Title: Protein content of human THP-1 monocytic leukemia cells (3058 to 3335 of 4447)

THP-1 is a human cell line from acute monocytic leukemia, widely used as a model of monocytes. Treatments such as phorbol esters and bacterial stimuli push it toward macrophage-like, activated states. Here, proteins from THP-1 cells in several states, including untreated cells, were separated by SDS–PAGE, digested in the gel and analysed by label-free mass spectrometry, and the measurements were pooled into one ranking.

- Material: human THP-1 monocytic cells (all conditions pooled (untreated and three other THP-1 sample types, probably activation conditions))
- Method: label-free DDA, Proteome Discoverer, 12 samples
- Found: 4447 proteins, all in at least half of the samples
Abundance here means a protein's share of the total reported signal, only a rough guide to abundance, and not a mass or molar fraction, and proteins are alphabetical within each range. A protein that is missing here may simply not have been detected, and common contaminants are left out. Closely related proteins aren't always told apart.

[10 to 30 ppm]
gene	description
ACSS2	Acetyl-coenzyme A synthetase, cytoplasmic
ADO	2-aminoethanethiol dioxygenase
ALDH5A1	Succinate-semialdehyde dehydrogenase, mitochondrial
ANKRD13A	Ankyrin repeat domain-containing protein 13A
ARMH3	Armadillo-like helical domain-containing protein 3
ATAD3B	ATPase family AAA domain-containing protein 3B
CCDC25	Coiled-coil domain-containing protein 25
CCDC43	Coiled-coil domain-containing protein 43
CCS	Copper chaperone for superoxide dismutase
CDK19	Cyclin-dependent kinase 19
CDKN2AIPNL	CDKN2AIP N-terminal-like protein
CEBPA	CCAAT/enhancer-binding protein alpha
CEP170	Centrosomal protein of 170 kDa
CHKB	Choline/ethanolamine kinase
CHMP7	Charged multivesicular body protein 7
CHRAC1	Chromatin accessibility complex protein 1
CISD1	CDGSH iron-sulfur domain-containing protein 1
COMMD10	COMM domain-containing protein 10
COPS7B	COP9 signalosome complex subunit 7b
CRYBB1	Beta-crystallin B1
CRYZ	Quinone oxidoreductase
CTBP2	C-terminal-binding protein 2
CTDP1	RNA polymerase II subunit A C-terminal domain phosphatase
CTSL	Procathepsin L
CYB5R4	Cytochrome b5 reductase 4
DACH1	Dachshund homolog 1
DGAT1	Diacylglycerol O-acyltransferase 1
DNTTIP1	Deoxynucleotidyltransferase terminal-interacting protein 1
DOP1B	Protein DOP1B
DSP	Desmoplakin
EARS2	Nondiscriminating glutamyl-tRNA synthetase EARS2, mitochondrial
EFR3A	Protein EFR3 homolog A
ENG	Endoglin
ERGIC1	Endoplasmic reticulum-Golgi intermediate compartment protein 1
FAHD1	Oxaloacetate tautomerase FAHD1, mitochondrial
FAM107B	Protein FAM107B
FAM114A2	Protein FAM114A2
FLI1	Friend leukemia integration 1 transcription factor
GALT	Galactose-1-phosphate uridylyltransferase
GBF1	Golgi-specific brefeldin A-resistance guanine nucleotide exchange factor 1
GEMIN5	Gem-associated protein 5
GMPR2	GMP reductase 2
GNPDA2	Glucosamine-6-phosphate deaminase 2
GPX7	Glutathione peroxidase 7
GRAMD4	GRAM domain-containing protein 4
HDGFL2	Hepatoma-derived growth factor-related protein 2
HVCN1	Voltage-gated hydrogen channel 1
IER3IP1	Immediate early response 3-interacting protein 1
IFIT5	Interferon-induced protein with tetratricopeptide repeats 5
INTS11	Integrator complex subunit 11
INTS12	Integrator complex subunit 12
LILRB4	Leukocyte immunoglobulin-like receptor subfamily B member 4
LPGAT1	Acyl-CoA:lysophosphatidylglycerol acyltransferase 1
MARCKS	Myristoylated alanine-rich C-kinase substrate
MCAT	Malonyl-CoA-acyl carrier protein transacylase, mitochondrial
MED30	Mediator of RNA polymerase II transcription subunit 30
MGMT	Methylated-DNA--protein-cysteine methyltransferase
MORC3	MORC family CW-type zinc finger protein 3
MRPL18	Large ribosomal subunit protein uL18m
MRPS16	Small ribosomal subunit protein bS16m
MRPS18A	Large ribosomal subunit protein mL66
MRPS25	Small ribosomal subunit protein mS25
MRPS28	Small ribosomal subunit protein bS1m
MTMR9	Myotubularin-related protein 9
NAA16	N-alpha-acetyltransferase 16, NatA auxiliary subunit
NAA25	N-alpha-acetyltransferase 25, NatB auxiliary subunit
NADK	NAD kinase
NCAPG2	Condensin-2 complex subunit G2
NFS1	Cysteine desulfurase
NGEF	Ephexin-1
NMNAT3	Nicotinamide/nicotinic acid mononucleotide adenylyltransferase 3
NOP16	Nucleolar protein 16
NOP9	Nucleolar protein 9
NRGN	Neurogranin
NUP153	Nuclear pore complex protein Nup153
NUP37	Nucleoporin Nup37
NUP62	Nuclear pore glycoprotein p62
NUSAP1	Nucleolar and spindle-associated protein 1
OTUD6B	Deubiquitinase OTUD6B
PAAF1	Proteasomal ATPase-associated factor 1
PAF1	RNA polymerase II-associated factor 1 homolog
PBK	Lymphokine-activated killer T-cell-originated protein kinase
PCM1	Pericentriolar material 1 protein
PDE6D	Retinal rod rhodopsin-sensitive cGMP 3',5'-cyclic phosphodiesterase subunit delta
PDPK1	3-phosphoinositide-dependent protein kinase 1
PGGT1B	Geranylgeranyl transferase type-1 subunit beta
PIP4P1	Type 1 phosphatidylinositol 4,5-bisphosphate 4-phosphatase
PIP5K1C	Phosphatidylinositol 4-phosphate 5-kinase type-1 gamma
PNO1	RNA-binding protein PNO1
POGZ	Pogo transposable element with ZNF domain
POLR2D	DNA-directed RNA polymerase II subunit RPB4
PPP3R1	Calcineurin subunit B type 1
PRCC	Proline-rich protein PRCC
PRPF38A	Pre-mRNA-splicing factor 38A
PRPF38B	Pre-mRNA-splicing factor 38B
PRPF39	Pre-mRNA-processing factor 39
PSME4	Proteasome activator complex subunit 4
RAB7B	Ras-related protein Rab-7b
RCSD1	CapZ-interacting protein
RFC3	Replication factor C subunit 3
RPP38	Ribonuclease P protein subunit p38
RPRD1A	Regulation of nuclear pre-mRNA domain-containing protein 1A
RRP1B	Ribosomal RNA processing protein 1 homolog B
RTF1	RNA polymerase-associated protein RTF1 homolog
RTN4IP1	NAD(P)H oxidoreductase RTN4IP1, mitochondrial
SAFB2	Scaffold attachment factor B2
SCYL1	N-terminal kinase-like protein
SF3B5	Splicing factor 3B subunit 5
SGPL1	Sphingosine-1-phosphate lyase 1
SLC25A17	Peroxisomal membrane protein PMP34
SLC25A46	Mitochondrial outer membrane protein SLC25A46
SNAPIN	SNARE-associated protein Snapin
SNX11	Sorting nexin-11
SNX17	Sorting nexin-17
SSBP3	Single-stranded DNA-binding protein 3
STX6	Syntaxin-6
SUGP2	SURP and G-patch domain-containing protein 2
TACC3	Transforming acidic coiled-coil-containing protein 3
TBC1D24	TBC1 domain family member 24
THUMPD3	tRNA (guanine(6)-N(2))-methyltransferase THUMP3
TIMM17B	Mitochondrial import inner membrane translocase subunit Tim17-B
TRAF1	TNF receptor-associated factor 1
TRAM1	Translocating chain-associated membrane protein 1
TRMT1	tRNA (guanine(26)-N(2))-dimethyltransferase
TRMT2A	tRNA (uracil-5-)-methyltransferase homolog A
TSSC4	U5 small nuclear ribonucleoprotein TSSC4
UBE2A	Ubiquitin-conjugating enzyme E2 A
UBR4	E3 ubiquitin-protein ligase UBR4
UNC119B	Protein unc-119 homolog B
USP19	Ubiquitin carboxyl-terminal hydrolase 19
USP47	Ubiquitin carboxyl-terminal hydrolase 47
UTP18	U3 small nucleolar RNA-associated protein 18 homolog
VPS41	Vacuolar protein sorting-associated protein 41 homolog
ZC3H14	Zinc finger CCCH domain-containing protein 14

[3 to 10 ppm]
gene	description
ACOT13	Acyl-coenzyme A thioesterase 13
ACSL5	Long-chain-fatty-acid--CoA ligase 5
ACTR10	Actin-related protein 10
ADISSP	Adipose-secreted signaling protein
AGAP2	Arf-GAP with GTPase, ANK repeat and PH domain-containing protein 2
AGMAT	Guanidino acid hydrolase, mitochondrial
AKAP17A	A-kinase anchor protein 17A
AKAP8	A-kinase anchor protein 8
AKAP8L	A-kinase anchor protein 8-like
AP3S2	AP-3 complex subunit sigma-2
ARFGAP1	ADP-ribosylation factor GTPase-activating protein 1
ARMC6	Armadillo repeat-containing protein 6
ATP2B4	Plasma membrane calcium-transporting ATPase 4
C2orf76	UPF0538 protein C2orf76
C4orf33	UPF0462 protein C4orf33
C8orf82	UPF0598 protein C8orf82
CBX8	Chromobox protein homolog 8
CHAMP1	Chromosome alignment-maintaining phosphoprotein 1
CLIP1	CAP-Gly domain-containing linker protein 1
COQ7	NADPH-dependent 3-demethoxyubiquinone 3-hydroxylase, mitochondrial
CPD	Carboxypeptidase D
CPNE8	Copine-8
CPQ	Carboxypeptidase Q
CRTC2	CREB-regulated transcription coactivator 2
CTNNA1	Catenin alpha-1
CTPS2	CTP synthase 2
CWC22	Pre-mRNA-splicing factor CWC22 homolog
DAGLB	Diacylglycerol lipase-beta
DDA1	DET1- and DDB1-associated protein 1
DDX10	Probable ATP-dependent RNA helicase DDX10
DENND10	DENN domain-containing protein 10
DFFA	DNA fragmentation factor subunit alpha
DHX38	Pre-mRNA-splicing factor ATP-dependent RNA helicase PRP16
DHX8	ATP-dependent RNA helicase DHX8
DMRTA2	Doublesex- and mab-3-related transcription factor A2
DNAJC1	DnaJ homolog subfamily C member 1
DNMT3A	DNA (cytosine-5)-methyltransferase 3A
DOHH	Deoxyhypusine hydroxylase
DUSP12	Dual specificity protein phosphatase 12
EMC8	ER membrane protein complex subunit 8
ERLEC1	Endoplasmic reticulum lectin 1
EXOC7	Exocyst complex component 7
FAM91A1	Protein FAM91A1
FCHO2	F-BAR domain only protein 2
FECH	Ferrochelatase, mitochondrial
FNTB	Protein farnesyltransferase subunit beta
GALK2	N-acetylgalactosamine kinase
GATAD2A	Transcriptional repressor p66-alpha
GEMIN4	Gem-associated protein 4
GFM2	Ribosome-releasing factor 2, mitochondrial
GGA2	ADP-ribosylation factor-binding protein GGA2
GNAS	Guanine nucleotide-binding protein G(s) subunit alpha isoforms XLas
GNPNAT1	Glucosamine 6-phosphate N-acetyltransferase
GON7	EKC/KEOPS complex subunit GON7
HAX1	HCLS1-associated protein X-1
HCCS	Holocytochrome c-type synthase
HEATR3	HEAT repeat-containing protein 3
HRAS	GTPase HRas
INF2	Inverted formin-2
IWS1	Protein IWS1 homolog
JPT2	Jupiter microtubule associated homolog 2
KEAP1	Kelch-like ECH-associated protein 1
KIFC1	Kinesin-like protein KIFC1
LARS2	Leucine--tRNA ligase, mitochondrial
LAS1L	Ribosomal biogenesis protein LAS1L
LDAH	Lipid droplet-associated hydrolase
LRRC20	Leucine-rich repeat-containing protein 20
LY75	Lymphocyte antigen 75
MAFG	Transcription factor MafG
MAGED2	Melanoma-associated antigen D2
MAK16	Protein MAK16 homolog
MAPK3	Mitogen-activated protein kinase 3
MARCHF5	E3 ubiquitin-protein ligase MARCHF5
MOB2	MOB kinase activator 2
MRPL50	Large ribosomal subunit protein mL50
MRPS14	Small ribosomal subunit protein uS14m
MRPS18B	Small ribosomal subunit protein mS40
MTIF2	Translation initiation factor IF-2, mitochondrial
MTM1	Myotubularin
NAGLU	Alpha-N-acetylglucosaminidase
NBN	Nibrin
NELFCD	Negative elongation factor C/D
NMNAT1	Nicotinamide/nicotinic acid mononucleotide adenylyltransferase 1
NRF1	Nuclear respiratory factor 1
NRP1	Neuropilin-1
NSMAF	Protein FAN
NT5DC1	5'-nucleotidase domain-containing protein 1
NT5DC3	5'-nucleotidase domain-containing protein 3
NUDT18	8-oxo-dGDP phosphatase NUDT18
OCIAD2	OCIA domain-containing protein 2
OXA1L	Mitochondrial inner membrane protein OXA1L
PARP12	Protein mono-ADP-ribosyltransferase PARP12
PGM1	Phosphoglucomutase-1
PIGS	GPI-anchor transamidase component PIGS
POGLUT3	Protein O-glucosyltransferase 3
POLR2J	DNA-directed RNA polymerase II subunit RPB11-a
PPP1R21	Protein phosphatase 1 regulatory subunit 21
PPP2R5A	Serine/threonine-protein phosphatase 2A 56 kDa regulatory subunit alpha isoform
PPP6R2	Serine/threonine-protein phosphatase 6 regulatory subunit 2
PQBP1	Polyglutamine-binding protein 1
PRCP	Lysosomal Pro-X carboxypeptidase
PRXL2A	Peroxiredoxin-like 2A
PWP1	Periodic tryptophan protein 1 homolog
QTRT1	Queuine tRNA-ribosyltransferase catalytic subunit 1
RIOX1	Ribosomal oxygenase 1
RIPK2	Receptor-interacting serine/threonine-protein kinase 2
RNF213	E3 ubiquitin-protein ligase RNF213
RPTOR	Regulatory-associated protein of mTOR
RWDD4	RWD domain-containing protein 4
SELENOT	Thioredoxin reductase-like selenoprotein T
SGF29	SAGA-associated factor 29
SHFL	Shiftless antiviral inhibitor of ribosomal frameshifting protein
SLC15A4	Solute carrier family 15 member 4
SLC29A1	Equilibrative nucleoside transporter 1
SLC4A1AP	Kanadaptin
SNRPB2	U2 small nuclear ribonucleoprotein B''
SPART	Spartin
SPTLC1	Serine palmitoyltransferase 1
STAM2	Signal transducing adapter molecule 2
STARD3NL	STARD3 N-terminal-like protein
STK24	Serine/threonine-protein kinase 24
STK3	Serine/threonine-protein kinase 3
STRN4	Striatin-4
SUPV3L1	ATP-dependent RNA helicase SUPV3L1, mitochondrial
TAB1	TGF-beta-activated kinase 1 and MAP3K7-binding protein 1
TACO1	Translational activator of cytochrome c oxidase 1
TBC1D17	TBC1 domain family member 17
THOC7	THO complex subunit 7
TIMM8B	Mitochondrial import inner membrane translocase subunit Tim8 B
TM9SF4	Transmembrane 9 superfamily member 4
TMA16	Translation machinery-associated protein 16
TMED1	Transmembrane emp24 domain-containing protein 1
TMEM245	Transmembrane protein 245
TRAF6	TNF receptor-associated factor 6
TRIP6	Thyroid receptor-interacting protein 6
TYROBP	TYRO protein tyrosine kinase-binding protein
UBE2D1	Ubiquitin-conjugating enzyme E2 D1
UBE2E1	Ubiquitin-conjugating enzyme E2 E1
WASHC3	WASH complex subunit 3
WDFY4	WD repeat- and FYVE domain-containing protein 4
WDR70	WD repeat-containing protein 70
WTAP	Pre-mRNA-splicing regulator WTAP
YIPF5	Protein YIPF5
YY1	Transcriptional repressor protein YY1